== PF3D7_0323000 (Translation machinery-associated protein 7, putative) in Plasmodium falciparum [O97314] ==

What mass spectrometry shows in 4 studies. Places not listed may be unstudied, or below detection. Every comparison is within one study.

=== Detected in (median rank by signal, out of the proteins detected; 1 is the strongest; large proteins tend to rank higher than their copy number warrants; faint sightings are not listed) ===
- cultured cells — #780 of 3500 (1 study)
- asexual blood stage (Plasmodium falciparum with Homo sapiens) — #1700 of 5900 (1 study)
- cultured cells (Plasmodium falciparum with Homo sapiens) — #1300 of 2600 (1 study)
- stage V gametocytes — #1400 of 2300 (1 study)